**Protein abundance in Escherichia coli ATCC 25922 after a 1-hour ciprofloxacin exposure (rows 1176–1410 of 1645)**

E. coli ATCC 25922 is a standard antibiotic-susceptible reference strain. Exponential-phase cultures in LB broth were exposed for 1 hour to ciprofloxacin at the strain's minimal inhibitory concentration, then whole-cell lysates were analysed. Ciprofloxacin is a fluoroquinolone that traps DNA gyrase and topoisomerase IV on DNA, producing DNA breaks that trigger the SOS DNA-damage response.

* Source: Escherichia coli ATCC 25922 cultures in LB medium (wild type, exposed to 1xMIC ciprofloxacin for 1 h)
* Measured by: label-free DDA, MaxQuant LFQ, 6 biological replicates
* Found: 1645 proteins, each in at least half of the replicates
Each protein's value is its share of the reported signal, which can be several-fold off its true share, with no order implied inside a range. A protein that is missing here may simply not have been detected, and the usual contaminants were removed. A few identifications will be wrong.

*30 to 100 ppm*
* aas (Bifunctional protein Aas)
* bamE (Outer membrane protein assembly factor BamE)
* bioD (ATP-dependent dethiobiotin synthetase BioD)
* cheB (Protein-glutamate methylesterase/protein-glutamine glutaminase)
* cybC (Cytochrome b562)
* dhaM (Dihydroxyacetone kinase subunit DhaM)
* dnaC (DNA replication protein DnaC)
* FAZ83_02055 (Tellurite resistance TerB family protein)
* FAZ83_03385 (Dimethyl sulfoxide reductase subunit A)
* FAZ83_05450 (Prolipoprotein diacylglyceryl transferase)
* FAZ83_06830 (UPF0231 family protein)
* FAZ83_09745 (Anaerobic C4-dicarboxylate transporter)
* FAZ83_20950 (YciI family protein)
* feoB (Fe(2+) transporter permease subunit FeoB)
* glrR (Two-component system response regulator GlrR)
* hybO (Hydrogenase 2 small subunit)
* mazG (Nucleoside triphosphate pyrophosphohydrolase)
* menF (Isochorismate synthase MenF)
* mltB (Lytic murein transglycosylase B)
* mnmC (Bifunctional tRNA (5-methylaminomethyl-2-thiouridine)(34)-methyltransferase MnmD/FAD-dependent 5-carboxymethylaminomethyl-2-thiouridine(34) oxidoreductase MnmC)
* nhaR (Transcriptional activator NhaR)
* purF (Amidophosphoribosyltransferase)
* rpoN (RNA polymerase factor sigma-54)
* sixA (Phosphohistidine phosphatase SixA)
* tdcC (Threonine/serine transporter TdcC)
* tolA (Cell envelope integrity protein TolA)
* uspD (Universal stress protein UspD)

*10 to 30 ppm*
* amn (AMP nucleosidase)
* anmK (Anhydro-N-acetylmuramic acid kinase)
* apaH (Bis(5-nucleosyl)-tetraphosphatase (Symmetrical))
* argE (Acetylornithine deacetylase)
* argH (Argininosuccinate lyase)
* aroE (Shikimate dehydrogenase)
* aroL (Shikimate kinase AroL)
* baeR (Two-component system response regulator BaeR)
* bcsC (Cellulose biosynthesis protein BcsC)
* bcsG (Cellulose biosynthesis protein BcsG)
* birA (Bifunctional biotin--[acetyl-CoA-carboxylase] ligase/biotin operon repressor BirA)
* blaEC (BlaEC family class C beta-lactamase)
* cbpA (Curved DNA-binding protein)
* cca (Fused tRNA nucleotidyltransferase/2,3-cyclic phosphodiesterase/2 nucleotidase/phosphatase Cca)
* chbB (PTS N,N-diacetylchitobiose transporter subunit IIB)
* citF (Citrate lyase subunit alpha)
* clpS (ATP-dependent Clp protease adapter ClpS)
* copA (Copper-exporting P-type ATPase CopA)
* cpdA (3,5-cyclic-AMP phosphodiesterase)
* cpxA (Envelope stress sensor histidine kinase CpxA)
* cytR (DNA-binding transcriptional regulator CytR)
* dacB (Serine-type D-Ala-D-Ala carboxypeptidase)
* dapF (Diaminopimelate epimerase)
* dcuR (Two-component system response regulator DcuR)
* dgcP (Diguanylate cyclase DgcP)
* diaA (DnaA initiator-associating protein DiaA)
* dinD (DNA damage-inducible protein D)
* dmsB (Dimethylsulfoxide reductase subunit B)
* dsbG (Thiol:disulfide interchange protein DsbG)
* dusC (tRNA dihydrouridine(16) synthase DusC)
* entC (Isochorismate synthase EntC)
* entE ((2,3-dihydroxybenzoyl)adenylate synthase)
* envC (Murein hydrolase activator EnvC)
* exuR (Transcriptional regulator ExuR)
* fabR (HTH-type transcriptional repressor FabR)
* FAZ83_00010 (Sensor domain-containing phosphodiesterase)
* FAZ83_00035 (Glucokinase)
* FAZ83_00080 (Alanine transaminase)
* FAZ83_00855 (5-deoxynucleotidase)
* FAZ83_01380 (Uncharacterized protein)
* FAZ83_01505 (LysR family transcriptional regulator)
* FAZ83_01945 (Hydrolase)
* FAZ83_02450 (DeoR/GlpR transcriptional regulator)
* FAZ83_02465 (L-asparaginase 1)
* FAZ83_02970 (Monooxygenase)
* FAZ83_03145 (Endonuclease III)
* FAZ83_04030 (DUF1190 family protein)
* FAZ83_04600 (SCP2 domain-containing protein)
* FAZ83_04905 (N-acetylmannosamine-6-phosphate 2-epimerase)
* FAZ83_05225 (Flavodoxin)
* FAZ83_05240 (SecY-interacting protein)
* FAZ83_05395 (AMIN domain-containing protein)
* FAZ83_05990 (LysR family transcriptional regulator ArgP)
* FAZ83_06045 (Erythrose-4-phosphate dehydrogenase)
* FAZ83_06160 (YggU family protein)
* FAZ83_07480 (ArsC family reductase)
* FAZ83_07995 (Alpha2-macroglobulin)
* FAZ83_08630 (NADH-dependent flavin oxidoreductase)
* FAZ83_09080 (YaiI/YqxD family protein)
* FAZ83_09120 (Fructokinase)
* FAZ83_09390 (Na+/H+ antiporter)
* FAZ83_09730 (Transcriptional regulator)
* FAZ83_09775 (DUF4156 domain-containing protein)
* FAZ83_10140 (Ribonuclease I)
* FAZ83_10325 (Mechanosensitive ion channel)
* FAZ83_10840 (Quercetin 2,3-dioxygenase)
* FAZ83_10890 (Glycogen phosphorylase)
* FAZ83_11290 (Protein SlyX)
* FAZ83_11605 (2-dehydro-3-deoxygluconokinase)
* FAZ83_12655 (Transcriptional regulator)
* FAZ83_12815 (Fructuronate reductase)
* FAZ83_13050 (Pyrimidine 5-nucleotidase)
* FAZ83_13085 (YjjI family glycine radical enzyme)
* FAZ83_13330 (DUF3748 domain-containing protein)
* FAZ83_13625 (Low affinity potassium transporter Kup)
* FAZ83_13685 (GntR family transcriptional regulator)
* FAZ83_13795 (Glutaminase 2)
* FAZ83_14030 (Insulinase family protein)
* FAZ83_14195 (Peptidylprolyl isomerase C)
* FAZ83_14360 (Uncharacterized protein)
* FAZ83_14390 (Acetolactate synthase)
* FAZ83_14420 (Thioesterase family protein)
* FAZ83_15210 (YbjN domain-containing protein)
* FAZ83_15230 (GrxA family glutaredoxin)
* FAZ83_15575 (Hydrogenase large subunit)
* FAZ83_15635 (Transporter)
* FAZ83_15920 (YtfJ family protein)
* FAZ83_16260 (DeoR/GlpR transcriptional regulator)
* FAZ83_16600 (dCTP deaminase)
* FAZ83_18125 (DNA cytosine methyltransferase)
* FAZ83_18665 (CDP-diacylglycerol diphosphatase)
* FAZ83_18675 (DUF1454 family protein)
* FAZ83_18695 (Ferredoxin--NADP(+) reductase)
* FAZ83_19115 (Lysine 6-monooxygenase)
* FAZ83_19295 (Glycosyltransferase family 1 protein)
* FAZ83_19305 (3-deoxy-D-manno-octulosonic acid transferase)
* FAZ83_19515 (Kef family K(+) transporter)
* FAZ83_19605 (SPFH/Band 7/PHB domain protein)
* FAZ83_22180 (RnfH family protein)
* FAZ83_23115 (Gamma carbonic anhydrase family protein)
* FAZ83_23955 (Proline/glycine betaine ABC transporter ATP-binding protein ProV)
* FAZ83_24255 (L-seryl-tRNA(Sec) selenium transferase)
* FAZ83_25100 (FadR family transcriptional regulator)
* FAZ83_25140 (Esterase-like activity of phytase family protein)
* fdxH (Formate dehydrogenase subunit beta)
* fetA (Iron ABC transporter ATP-binding protein FetA)
* fldB (Flavodoxin FldB)
* frmR (Formaldehyde-responsive transcriptional repressor FrmR)
* fucU (L-fucose mutarotase)
* ghrA (Glyoxylate/hydroxypyruvate reductase GhrA)
* glcB (Malate synthase G)
* glnD (Bifunctional uridylyltransferase/uridylyl-removing protein GlnD)
* glnE (Bifunctional [glutamate--ammonia ligase]-adenylyl-L-tyrosine phosphorylase/[glutamate--ammonia-ligase] adenylyltransferase)
* gloB (Hydroxyacylglutathione hydrolase)
* gppA (Guanosine-5-triphosphate,3-diphosphate diphosphatase)
* hha (Hemolysin expression modulator Hha)
* hmsP (Biofilm formation regulator HmsP)
* hrpB (ATP-dependent helicase HrpB)
* hslJ (Heat shock protein HslJ)
* hutX (Heme utilization cystosolic carrier protein HutX)
* hybA (Hydrogenase 2 operon protein HybA)
* igaA (Intracellular growth attenuator protein IgaA)
* ispD (2-C-methyl-D-erythritol 4-phosphate cytidylyltransferase)
* ispE (4-(Cytidine 5-diphospho)-2-C-methyl-D-erythritol kinase)
* ispF (2-C-methyl-D-erythritol 2,4-cyclodiphosphate synthase)
* ispU ((2E,6E)-farnesyl-diphosphate-specific ditrans,polycis-undecaprenyl-diphosphate synthase)
* kdsD (Arabinose-5-phosphate isomerase KdsD)
* ldtD (L,D-transpeptidase)
* lolC (Lipoprotein-releasing ABC transporter permease subunit LolC)
* lptF (LPS export ABC transporter permease LptF)
* lpxK (Tetraacyldisaccharide 4-kinase)
* lpxL (LpxL/LpxP family Kdo(2)-lipid IV(A) lauroyl/palmitoleoyl acyltransferase)
* lpxT (Kdo(2)-lipid A phosphotransferase)
* malQ (4-alpha-glucanotransferase)
* menC (O-succinylbenzoate synthase)
* menD (2-succinyl-5-enolpyruvyl-6-hydroxy-3-cyclohexene-1-carboxylic-acid synthase)
* metC (Cystathionine beta-lyase)
* moaD (Molybdopterin synthase sulfur carrier subunit)
* mrdB (Peptidoglycan glycosyltransferase MrdB)
* murQ (N-acetylmuramic acid 6-phosphate etherase)
* mutL (DNA mismatch repair endonuclease MutL)
* nagK (N-acetylglucosamine kinase)
* narJ (Nitrate reductase molybdenum cofactor assembly chaperone)
* narK (Nitrate transporter NarK)
* nikR (Nickel-responsive transcriptional regulator NikR)
* nlpE (Envelope stress response activation lipoprotein NlpE)
* nuoH (NADH-quinone oxidoreductase subunit NuoH)
* nuoL (NADH-quinone oxidoreductase subunit L)
* oppF (Murein tripeptide/oligopeptide ABC transporter ATP binding protein OppF)
* osmE (Osmotically-inducible lipoprotein OsmE)
* pabB (Aminodeoxychorismate synthase component 1)
* pdxA (4-hydroxythreonine-4-phosphate dehydrogenase PdxA)
* pfkB (6-phosphofructokinase II)
* pgeF (Polyphenol oxidase)
* phoB (Phosphate response regulator transcription factor PhoB)
* pncA (Bifunctional nicotinamidase/pyrazinamidase)
* ppnP (Pyrimidine/purine nucleoside phosphorylase)
* proY (Proline-specific permease ProY)
* pspE (Thiosulfate sulfurtransferase PspE)
* ptsN (PTS IIA-like nitrogen regulatory protein PtsN)
* purD (Phosphoribosylamine--glycine ligase)
* purM (Phosphoribosylformylglycinamidine cyclo-ligase)
* putP (Sodium/proline symporter PutP)
* rcsC (Two-component system sensor histidine kinase RcsC)
* rcsD (Phosphotransferase RcsD)
* rcsF (Rcs stress response system protein RcsF)
* recD (Exodeoxyribonuclease V subunit alpha)
* recG (ATP-dependent DNA helicase RecG)
* recN (DNA repair protein RecN)
* rfaC (Lipopolysaccharide heptosyltransferase RfaC)
* rffT (TDP-N-acetylfucosamine:lipid II N-acetylfucosaminyltransferase)
* ribA (GTP cyclohydrolase II)
* rihA (Pyrimidine-specific ribonucleoside hydrolase RihA)
* rimJ (30S ribosomal protein S5 alanine N-acetyltransferase)
* rlhA (23S rRNA 5-hydroxycytidine C2501 synthase)
* rlpA (Endolytic peptidoglycan transglycosylase RlpA)
* rmuC (DNA recombination protein RmuC)
* rnhB (Ribonuclease HII)
* rpoE (RNA polymerase sigma factor RpoE)
* rseA (Anti-sigma-E factor RseA)
* rsxG (Electron transport complex subunit RsxG)
* ruvX (Holliday junction resolvase RuvX)
* sapA (Peptide ABC transporter substrate-binding protein SapA)
* sbcC (Exonuclease subunit SbcC)
* selO (Protein adenylyltransferase SelO)
* slmA (Nucleoid occlusion factor SlmA)
* sltY (Murein transglycosylase)
* solA (N-methyl-L-tryptophan oxidase)
* sufA (Fe-S cluster assembly scaffold SufA)
* sufC (Fe-S cluster assembly ATPase SufC)
* surE (5/3-nucleotidase SurE)
* tatB (Sec-independent protein translocase subunit TatB)
* tcdA (tRNA cyclic N6-threonylcarbamoyladenosine(37) synthase TcdA)
* trmH (tRNA (Guanosine(18)-2-O)-methyltransferase TrmH)
* ugpQ (Glycerophosphodiester phosphodiesterase)
* ulaR (HTH-type transcriptional regulator UlaR)
* uxuR (Uxu operon transcriptional regulator)
* waaO (Lipopolysaccharide 3-alpha-galactosyltransferase)
* ybbO (NADP(+)-dependent aldehyde reductase)
* yciH (Stress response translation initiation inhibitor YciH)
* ydeP (Acid resistance putative oxidoreductase YdeP)
* yeaY (Slp family lipoprotein YeaY)
* ygiW (OB fold stress tolerance protein YgiW)
* yhcN (Peroxide/acid stress response protein YhcN)
* yieH (6-phosphogluconate phosphatase)
* yjjX (Non-canonical purine NTP phosphatase)
* yobA (CopC domain-containing protein YobA)
* ytfB (Cell division protein YtfB)